**Rattus norvegicus RGD1309049**

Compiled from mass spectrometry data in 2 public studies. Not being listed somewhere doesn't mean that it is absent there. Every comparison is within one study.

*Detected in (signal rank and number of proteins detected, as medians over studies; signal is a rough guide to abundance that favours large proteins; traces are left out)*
testis  rank 1700 of 5600 (1 study)
Sertoli cells  rank 2000 of 4400 (1 study)

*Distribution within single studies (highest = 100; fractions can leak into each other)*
testis 100

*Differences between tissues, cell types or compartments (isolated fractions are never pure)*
Rattus norvegicus | testis vs kidney | quantified only in testis (n=4)